Title: rpl27a (60S ribosomal protein L27a), Xenopus tropicalis

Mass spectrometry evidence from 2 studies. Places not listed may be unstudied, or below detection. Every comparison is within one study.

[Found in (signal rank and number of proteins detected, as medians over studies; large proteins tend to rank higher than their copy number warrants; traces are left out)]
toe tip  no. 370 of 2300 (1 study)
back skin  no. 420 of 2100 (1 study)
embryo  no. 510 of 1900 (1 study)
toe tip with claw  no. 840 of 2100 (1 study)

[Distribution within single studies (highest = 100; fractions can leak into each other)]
toe tip 100, back skin 94, toe tip with claw 26

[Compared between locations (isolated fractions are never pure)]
clawed inner toe tips vs back skin — Xenopus tropicalis — 3.1x lower (n=3)